Os04g0599900 OSJNBa0083N12.8 protein in Oryza sativa

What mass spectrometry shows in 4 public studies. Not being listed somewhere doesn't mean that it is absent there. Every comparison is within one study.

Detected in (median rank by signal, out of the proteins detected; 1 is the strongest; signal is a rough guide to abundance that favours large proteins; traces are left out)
seed: no. 2400 of 6000 (1 study)
leaf: no. 2800 of 7500 (3 studies, 2400 to 4400)
seedling: no. 2500 of 4200 (1 study)